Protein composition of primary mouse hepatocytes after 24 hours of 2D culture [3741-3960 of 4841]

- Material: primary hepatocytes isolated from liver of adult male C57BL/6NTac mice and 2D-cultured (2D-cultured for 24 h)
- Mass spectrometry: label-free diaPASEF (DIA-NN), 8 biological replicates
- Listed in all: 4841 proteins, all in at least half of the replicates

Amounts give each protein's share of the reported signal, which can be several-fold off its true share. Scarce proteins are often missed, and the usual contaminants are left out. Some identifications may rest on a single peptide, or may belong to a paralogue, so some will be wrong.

Junction plakoglobin (Jup) [Q02257]: 15 ppm; Protein O-mannosyl-transferase TMTC3 (Tmtc3) [Q8BRH0]: 15 ppm; Ubiquitin conjugation factor E4 A (Ube4a) [E9Q735]: 15 ppm; Phosphatidylserine lipase ABHD16A (Abhd16a) [Q9Z1Q2]: 15 ppm; Leukemia inhibitory factor receptor (Lifr) [P42703]: 15 ppm; Terminal uridylyltransferase 7 (Tut7) [Q5BLK4]: 15 ppm; Required for meiotic nuclear division protein 1 homolog (Rmnd1) [Q8CI78]: 15 ppm; PAXIP1-associated glutamate-rich protein 1A (Pagr1a) [Q99L02]: 15 ppm; S-methyl-5'-thioadenosine phosphorylase (Mtap) [Q9CQ65]: 15 ppm, seen in 7 of 8; Extended synaptotagmin-2 (Esyt2) [Q3TZZ7]: 15 ppm; Surfeit locus protein 6 (Surf6) [P70279]: 15 ppm; Protein VAC14 homolog (Vac14) [Q80WQ2]: 15 ppm, seen in 7 of 8; Diacylglycerol O-acyltransferase 1 (Dgat1) [Q9Z2A7]: 15 ppm; L-fucose kinase (Fcsk) [Q7TMC8]: 15 ppm; Diacylglycerol lipase-beta (Daglb) [Q91WC9]: 15 ppm; AP2-associated protein kinase 1 (Aak1) [Q3UHJ0]: 15 ppm; Collagen alpha-1(I) chain (Col1a1) [P11087]: 15 ppm; AF4/FMR2 family member 4 (Aff4) [Q9ESC8]: 15 ppm; FGFR1 oncogene partner 2 homolog (Fgfr1op2) [Q9CRA9]: 14 ppm; RISC-loading complex subunit TARBP2 (Tarbp2) [P97473]: 14 ppm; Inositol 1,4,5-trisphosphate-gated calcium channel ITPR2 (Itpr2) [Q9Z329]: 14 ppm; Protoporphyrinogen oxidase (Ppox) [P51175]: 14 ppm, seen in 7 of 8; Nuclear valosin-containing protein-like (Nvl) [Q9DBY8]: 14 ppm; Trimeric intracellular cation channel type B (Tmem38b) [Q9DAV9]: 14 ppm, seen in 7 of 8; Chloride channel protein 2 (Clcn2) [Q9R0A1]: 14 ppm.
ATPase inhibitor, mitochondrial (Atp5if1) [O35143]: 14 ppm, seen in 7 of 8; Cytochrome c oxidase subunit 7A2-like, mitochondrial (Cox7a2l) [Q61387]: 14 ppm; Interferon regulatory factor 2-binding protein 2 (Irf2bp2/Irf2bpl) [E9Q1P8]: 14 ppm; Dynein axonemal assembly factor 5 (Dnaaf5) [B9EJR8]: 14 ppm; Phosphatidylinositol 3,4,5-trisphosphate 5-phosphatase 2 (Inppl1) [Q6P549]: 14 ppm; FERM domain-containing protein 8 (Frmd8) [Q3UFK8]: 14 ppm; FERM, ARHGEF and pleckstrin domain-containing protein 1 (Farp1) [F8VPU2]: 14 ppm; Interferon-inducible double-stranded RNA-dependent protein kinase activator A (Prkra) [Q9WTX2]: 14 ppm; Growth factor receptor-bound protein 14 (Grb14) [Q9JLM9]: 14 ppm; Transducin beta-like protein 2 (Tbl2) [Q9R099]: 14 ppm; Nucleolar protein 6 (Nol6) [Q8R5K4]: 14 ppm; Pre-mRNA-splicing factor SYF1 (Xab2) [Q9DCD2]: 14 ppm; Cytochrome P450 4F3 (Cyp4f3/Cyp4f14) [Q99N16]: 14 ppm; Coiled-coil domain-containing protein 50 (Ccdc50) [Q810U5]: 14 ppm, seen in 7 of 8; Intraflagellar transport protein 20 homolog (Ift20) [Q61025]: 14 ppm; Transferrin receptor protein 1 (Tfrc) [Q62351]: 14 ppm; Immediate early response 3-interacting protein 1 (Ier3ip1) [Q9CR20]: 14 ppm, seen in 6 of 8; WD repeat-containing protein 91 (Wdr91) [Q7TMQ7]: 14 ppm; Uncharacterized protein C11orf96 homolog (Ag2) [Q3UPL5]: 14 ppm; Exosome RNA helicase MTR4 (Mtrex) [Q9CZU3]: 14 ppm; Cotranscriptional regulator ARB2A (Arb2a) [Q3TNH5]: 14 ppm, seen in 7 of 8; Translocating chain-associated membrane protein 1 (Tram1) [Q91V04]: 14 ppm; Collagen alpha-1(VI) chain (Col6a1) [Q04857]: 14 ppm; Stromal membrane-associated protein 1 (Smap1) [Q91VZ6]: 14 ppm, seen in 7 of 8; Caspase recruitment domain-containing protein 19 (Card19) [Q9D1I2]: 14 ppm.
Splicing factor ESS-2 homolog (Ess2) [O70279]: 14 ppm, seen in 7 of 8; R3H and coiled-coil domain-containing protein 1 (R3hcc1) [Q8BSI6]: 14 ppm; Cullin-4B (Cul4b) [A2A432]: 14 ppm; Microtubule nucleation factor SSNA1 (Ssna1) [Q9JJ94]: 14 ppm; Cullin-1 (Cul1) [Q9WTX6]: 14 ppm, seen in 7 of 8; Negative elongation factor D (Nelfcd) [Q922L6]: 14 ppm; Inactive tyrosine-protein kinase PEAK1 (Peak1) [Q69Z38]: 14 ppm; TBC1 domain family member 8B (Tbc1d8b) [A3KGB4]: 14 ppm, seen in 7 of 8; Lactosylceramide alpha-2,3-sialyltransferase (St3gal5) [O88829]: 14 ppm; Liprin-alpha-3 (Ppfia3) [P60469]: 14 ppm; TIP41-like protein (Tiprl) [Q8BH58]: 14 ppm; Zinc finger CCHC domain-containing protein 9 (Zcchc9) [Q8R1J3]: 14 ppm; Syntaxin-18 (Stx18) [Q8VDS8]: 14 ppm; Complement C1r subcomponent-like protein (C1rl) [Q3UZ09]: 14 ppm; Ral guanine nucleotide dissociation stimulator-like 3 (Rgl3) [Q3UYI5]: 14 ppm; Transportin-2 (Tnpo2) [Q99LG2]: 14 ppm; 3'-5' exoribonuclease HELZ2 (Helz2) [E9QAM5]: 14 ppm; ATP-dependent RNA helicase DHX8 (Dhx8) [A2A4P0]: 14 ppm; Junctional cadherin 5-associated protein (Jcad) [Q5DTX6]: 14 ppm; Urokinase plasminogen activator surface receptor (Plaur) [P35456]: 14 ppm; Kinesin-like protein KIF21A (Kif21a) [Q9QXL2]: 14 ppm; JmjC domain-containing protein 8 (Jmjd8) [Q3TA59]: 14 ppm; UDP-N-acetylhexosamine pyrophosphorylase-like protein 1 (Uap1l1) [Q3TW96]: 14 ppm, seen in 7 of 8; SH2/SH3 adapter protein Nck1 (Nck1) [Q99M51]: 14 ppm; Regulation of nuclear pre-mRNA domain-containing protein 2 (Rprd2) [Q6NXI6]: 14 ppm.
Protein CUSTOS (Custos) [Q3UY34]: 14 ppm; Lysophosphatidylserine lipase ABHD12 (Abhd12) [Q99LR1]: 14 ppm; Calcium-binding and coiled-coil domain-containing protein 1 (Calcoco1) [Q8CGU1]: 14 ppm; Serine--tRNA ligase, mitochondrial (Sars2) [Q9JJL8]: 14 ppm; E3 ubiquitin-protein ligase Praja-2 (Pja2) [Q80U04]: 14 ppm; AT-rich interactive domain-containing protein 1B (Arid1b) [E9Q4N7]: 14 ppm; COP9 signalosome complex subunit 7b (Cops7b) [Q8BV13]: 14 ppm, seen in 7 of 8; T-cell immunoglobulin and mucin domain-containing protein 2 (Timd2) [Q8R183]: 14 ppm; Prostaglandin F2 receptor negative regulator (Ptgfrn) [Q9WV91]: 14 ppm; Hyccin 2 (Hycc2) [Q8C729]: 14 ppm; AN1-type zinc finger protein 1 (Zfand1) [Q8BFR6]: 14 ppm; E3 ubiquitin-protein ligase KCMF1 (Kcmf1) [Q80UY2]: 14 ppm; Acyl-CoA-binding domain-containing protein 6 (Acbd6) [Q9D061]: 14 ppm; Myeloid leukemia factor 2 (Mlf2) [Q99KX1]: 14 ppm; U6 snRNA-associated Sm-like protein LSm1 (Lsm1) [Q8VC85]: 14 ppm; BLOC-1-related complex subunit 8 (Borcs8) [Q9D6Y4]: 14 ppm; BRCA1-A complex subunit RAP80 (Uimc1) [Q5U5Q9]: 14 ppm; Rab5 GDP/GTP exchange factor (Rabgef1) [Q9JM13]: 14 ppm; Nondiscriminating glutamyl-tRNA synthetase EARS2, mitochondrial (Ears2) [Q9CXJ1]: 14 ppm; Programmed cell death protein 2 (Pdcd2) [P46718]: 14 ppm, seen in 7 of 8; Protein LLP homolog (Llph) [Q9D945]: 14 ppm; DNA-directed RNA polymerases I, II, and III subunit RPABC2 (Polr2f) [P61219]: 14 ppm, seen in 7 of 8; CCR4-NOT transcription complex subunit 3 (Cnot3) [Q8K0V4]: 14 ppm; TOM1-like protein 1 (Tom1l1) [Q923U0]: 14 ppm; Myosin-4 (Myh4) [Q5SX39]: 14 ppm.
Coagulation factor IX (F9) [P16294]: 14 ppm; Ceramide transfer protein (Cert1) [Q9EQG9]: 14 ppm; G patch domain-containing protein 1 (Gpatch1) [Q9DBM1]: 14 ppm; Multivesicular body subunit 12A (Mvb12a) [Q78HU3]: 14 ppm, seen in 7 of 8; REST corepressor 1 (Rcor1) [Q8CFE3]: 13 ppm; Vacuolar protein-sorting-associated protein 36 (Vps36) [Q91XD6]: 13 ppm; Exocyst complex component 7 (Exoc7) [O35250]: 13 ppm; TP53-binding protein 1 (Tp53bp1) [P70399]: 13 ppm; Protein-associating with the carboxyl-terminal domain of ezrin (Scyl3) [Q9DBQ7]: 13 ppm; Phosphatidylinositol 5-phosphate 4-kinase type-2 gamma (Pip4k2c) [Q91XU3]: 13 ppm; Inosine-5'-monophosphate dehydrogenase 2 (Impdh2) [P24547]: 13 ppm; Dystrophin (Dmd) [P11531]: 13 ppm; E2F-associated phosphoprotein (Eapp) [Q5BU09]: 13 ppm; G patch domain-containing protein 8 (Gpatch8) [A2A6A1]: 13 ppm; Zinc transporter SLC39A7 (Slc39a7) [Q31125]: 13 ppm; Exocyst complex component 4 (Exoc4) [O35382]: 13 ppm; BAR/IMD domain-containing adapter protein 2-like 1 (Baiap2l1) [Q9DBJ3]: 13 ppm; Centrosome-associated protein 350 (Cep350) [E9Q309]: 13 ppm; Multiple myeloma tumor-associated protein 2 homolog (Mmtag2) [Q99LX5]: 13 ppm; Lambda-crystallin homolog (Cryl1) [Q99KP3]: 13 ppm; 1-phosphatidylinositol 4,5-bisphosphate phosphodiesterase gamma-1 (Plcg1) [Q62077]: 13 ppm, seen in 7 of 8; Protein IMPACT (Impact) [O55091]: 13 ppm; Motile sperm domain-containing protein 2 (Mospd2) [Q9CWP6]: 13 ppm; Peroxisomal leader peptide-processing protease (Tysnd1) [Q9DBA6]: 13 ppm; Protein XRP2 (Rp2) [Q9EPK2]: 13 ppm.
Uridine phosphorylase 1 (Upp1) [P52624]: 13 ppm, seen in 5 of 8; FERM, ARHGEF and pleckstrin domain-containing protein 2 (Farp2) [Q91VS8]: 13 ppm; Ankyrin repeat domain-containing protein 49 (Ankrd49) [Q8VE42]: 13 ppm; Small integral membrane protein 20 (Smim20) [D3Z7Q2]: 13 ppm, seen in 7 of 8; Death-inducer obliterator 1 (Dido1) [Q8C9B9]: 13 ppm; Ubiquitin carboxyl-terminal hydrolase 15 (Usp15) [Q8R5H1]: 13 ppm; Elongin-A (Eloa) [Q8CB77]: 13 ppm; E3 ubiquitin-protein ligase NEURL1 (Neurl1) [Q923S6]: 13 ppm, seen in 7 of 8; KxDL motif-containing protein 1 (Kxd1) [Q80XH1]: 13 ppm; Interferon gamma receptor 1 (Ifngr1) [P15261]: 13 ppm; Type 1 phosphatidylinositol 4,5-bisphosphate 4-phosphatase (Pip4p1) [Q3TWL2]: 13 ppm; Calmodulin-regulated spectrin-associated protein 1 (Camsap1) [A2AHC3]: 13 ppm; Galectin-8 (Lgals8) [Q9JL15]: 13 ppm, seen in 7 of 8; Stromal cell-derived factor 2 (Sdf2) [Q9DCT5]: 13 ppm; TBC1 domain family member 17 (Tbc1d17) [Q8BYH7]: 13 ppm, seen in 7 of 8; Signal transducer and activator of transcription 5B (Stat5b) [P42232]: 13 ppm; Neuroguidin (Ngdn) [Q9DB96]: 13 ppm; Protein phosphatase 1 regulatory subunit 16A (Ppp1r16a) [Q923M0]: 13 ppm; Tyrosine-protein kinase CSK (Csk) [P41241]: 13 ppm; FYN-binding protein 2 (Fyb2) [A2A995]: 13 ppm; Casein kinase I isoform gamma-2 (Csnk1g2/Csnk1g3) [Q8BVP5]: 13 ppm; Squalene synthase (Fdft1) [P53798]: 13 ppm; Replication protein A 14 kDa subunit (Rpa3) [Q9CQ71]: 13 ppm; DNA/RNA-binding protein KIN17 (Kin) [Q8K339]: 13 ppm; Tumor necrosis factor receptor superfamily member 1B (Tnfrsf1b) [P25119]: 13 ppm.
Sigma non-opioid intracellular receptor 1 (Sigmar1) [O55242]: 13 ppm, seen in 6 of 8; General transcription factor IIH subunit 5 (Gtf2h5) [Q8K2X8]: 13 ppm, seen in 7 of 8; Pre-mRNA-splicing factor CWC22 homolog (Cwc22) [Q8C5N3]: 13 ppm; Exportin-1 (Xpo1) [Q6P5F9]: 13 ppm, seen in 7 of 8; Elongation factor-like GTPase 1 (Efl1) [Q8C0D5]: 13 ppm; Nuclear receptor coactivator 3 (Ncoa3) [O09000]: 13 ppm; Tensin-3 (Tns3) [Q5SSZ5]: 13 ppm; Delta(14)-sterol reductase TM7SF2 (Tm7sf2) [Q71KT5]: 13 ppm, seen in 5 of 8; WASH complex subunit 5 (Washc5) [Q8C2E7]: 13 ppm; Cytochrome P450 7A1 (Cyp7a1) [Q64505]: 13 ppm; Enolase-phosphatase E1 (Enoph1) [Q8BGB7]: 13 ppm; Negative elongation factor B (Nelfb) [Q8C4Y3]: 13 ppm; Activating transcription factor 7-interacting protein 1 (Atf7ip) [Q7TT18]: 13 ppm, seen in 7 of 8; Uracil phosphoribosyltransferase homolog (Uprt) [B1AVZ0]: 13 ppm; Mediator of RNA polymerase II transcription subunit 25 (Med25) [Q8VCB2]: 13 ppm; F-box only protein 22 (Fbxo22) [Q78JE5]: 13 ppm, seen in 7 of 8; Zinc phosphodiesterase ELAC protein 2 (Elac2) [Q80Y81]: 13 ppm; Sphingosine kinase 2 (Sphk2) [Q9JIA7]: 13 ppm, seen in 7 of 8; WW domain-binding protein 4 (Wbp4) [Q61048]: 13 ppm; Arginine/serine-rich coiled-coil protein 2 (Rsrc2) [A2RTL5]: 13 ppm; Zinc finger RNA-binding protein (Zfr) [O88532]: 13 ppm; Zinc finger protein 830 (Znf830) [Q8R1N0]: 13 ppm; ATP-binding cassette sub-family F member 3 (Abcf3) [Q8K268]: 13 ppm; Zinc finger protein 281 (Znf281) [Q99LI5]: 13 ppm; Large ribosomal subunit protein mL48 (Mrpl48) [Q8JZS9]: 13 ppm, seen in 7 of 8.
Roquin-1 (Rc3h1) [Q4VGL6]: 13 ppm; Zinc finger CCCH-type with G patch domain-containing protein (Zgpat) [Q8VDM1]: 13 ppm; 3',5'-cyclic-AMP phosphodiesterase 4C (Pde4c) [Q3UEI1]: 13 ppm, seen in 7 of 8; MICAL-like protein 1 (Micall1) [Q8BGT6]: 13 ppm; Brefeldin A-inhibited guanine nucleotide-exchange protein 1 (Arfgef1) [G3X9K3]: 13 ppm, seen in 7 of 8; E3 ubiquitin-protein ligase Praja-1 (Pja1) [O55176]: 13 ppm; Histone lysine acetyltransferase CREBBP (Crebbp) [P45481]: 13 ppm; Ephexin-1 (Ngef) [Q8CHT1]: 13 ppm; Ubiquitin carboxyl-terminal hydrolase 8 (Usp8) [Q80U87]: 13 ppm, seen in 7 of 8; Serine/threonine-protein kinase TAO3 (Taok3) [Q8BYC6]: 13 ppm; Transcription elongation factor A protein-like 9 (Tceal9) [Q9DD24]: 13 ppm; Small nuclear ribonucleoprotein-associated protein B (Snrpb/Snrpn) [P27048]: 13 ppm; Neurabin-2 (Ppp1r9b) [Q6R891]: 13 ppm; AN1-type zinc finger protein 2B (Zfand2b) [Q91X58]: 13 ppm; Protein S100-A9 (S100a9) [P31725]: 13 ppm, seen in 7 of 8; Inositol polyphosphate 1-phosphatase (Inpp1) [P49442]: 13 ppm; Caspase-6 (Casp6) [O08738]: 13 ppm; Solute carrier family 12 member 2 (Slc12a2) [P55012]: 13 ppm; Nck-associated protein 1 (Nckap1) [P28660]: 13 ppm; EH domain-containing protein 4 (Ehd4) [Q9EQP2]: 12 ppm; Protein FAM210B, mitochondrial (Fam210b) [Q9D8B6]: 12 ppm; Charged multivesicular body protein 4c (Chmp4c) [Q9D7F7]: 12 ppm; DnaJ homolog subfamily C member 12 (Dnajc12) [Q9R022]: 12 ppm; KN motif and ankyrin repeat domain-containing protein 3 (Kank3) [Q9Z1P7]: 12 ppm; SH3 domain-binding glutamic acid-rich-like protein 2 (Sh3bgrl2) [Q8BG73]: 12 ppm.
2-aminoethanethiol dioxygenase (Ado) [Q6PDY2]: 12 ppm; Fatty acid-binding protein, adipocyte (Fabp4) [P04117]: 12 ppm, seen in 7 of 8; H/ACA ribonucleoprotein complex subunit 3 (Nop10) [Q9CQS2]: 12 ppm; Serine/threonine-protein kinase RIO2 (Riok2) [Q9CQS5]: 12 ppm; Protein CASC3 (Casc3) [Q8K3W3]: 12 ppm; Male-enhanced antigen 1 (Mea1) [Q64327]: 12 ppm, seen in 6 of 8; Toll-like receptor 3 (Tlr3) [Q99MB1]: 12 ppm; Ubiquitin-like protein ATG12 (Atg12) [Q9CQY1]: 12 ppm; Homocysteine-responsive endoplasmic reticulum-resident ubiquitin-like domain member 1 protein (Herpud1) [Q9JJK5]: 12 ppm; Ribokinase (Rbks) [Q8R1Q9]: 12 ppm; Nuclear cap-binding protein subunit 1 (Ncbp1) [Q3UYV9]: 12 ppm, seen in 7 of 8; Tubulin gamma-1 chain (Tubg1) [P83887]: 12 ppm; CD302 antigen (Cd302) [Q9DCG2]: 12 ppm; Mitochondrial outer membrane protein SLC25A46 (Slc25a46) [Q9CQS4]: 12 ppm; Mediator of RNA polymerase II transcription subunit 4 (Med4) [Q9CQA5]: 12 ppm; Calcium uniporter protein, mitochondrial (Mcu) [Q3UMR5]: 12 ppm, seen in 7 of 8; EEF1A lysine methyltransferase 1 (Eef1akmt1) [Q9CY45]: 12 ppm; BLOC-1-related complex subunit 6 (Borcs6) [Q9D6W8]: 12 ppm; Integrin beta-2 (Itgb2) [P11835]: 12 ppm; Interferon-activable protein 204 (Ifi204) [P0DOV2]: 12 ppm.